Title: Phosphosites in whole Caenorhabditis elegans smg-1 thoc-5 double mutants compared with thoc-5 mutants

Mutants in thoc-5, a subunit of the THO complex that links mRNA processing to nuclear export, have a defect in non-homologous end-joining of DNA breaks. A nonsense allele of smg-1 restores this repair. SMG-1 is an ATM/ATR-like kinase that is central to nonsense-mediated mRNA decay. Phosphopeptides were enriched from whole-worm lysates to compare the double mutant with the thoc-5 single mutant.

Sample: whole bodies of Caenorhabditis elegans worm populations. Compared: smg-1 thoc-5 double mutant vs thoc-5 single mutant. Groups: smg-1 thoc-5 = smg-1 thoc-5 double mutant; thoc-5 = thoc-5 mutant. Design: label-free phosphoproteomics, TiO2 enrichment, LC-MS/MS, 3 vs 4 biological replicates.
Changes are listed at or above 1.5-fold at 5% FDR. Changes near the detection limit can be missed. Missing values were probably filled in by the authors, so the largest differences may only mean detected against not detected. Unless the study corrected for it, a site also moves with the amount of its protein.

Of 8970 phosphorylation sites compared, 3 were higher and none lower in “smg-1 thoc-5” than in “thoc-5”.

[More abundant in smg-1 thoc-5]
CELE_T16G12.3 S68 (Nuclear receptor corepressor 2) [Q22532]: 340x, 3/3 agree; CELE_T16G12.3 T177 (Nuclear receptor corepressor 2) [Q22532]: 20x, 3/3 agree; CELE_ZK783.6 S65 (Uncharacterized protein) [Q3S1M6]: 15x, 3/3 agree.

Two sites on T16G12.3, a nuclear receptor corepressor 2-like protein, rise sharply. They are also high in smg-1 single mutants, so they follow the loss of SMG-1 rather than the thoc-5 background. In a whole-animal label-free measurement this may reflect more of the protein, for instance from an mRNA no longer degraded by nonsense-mediated decay, rather than more phosphorylation.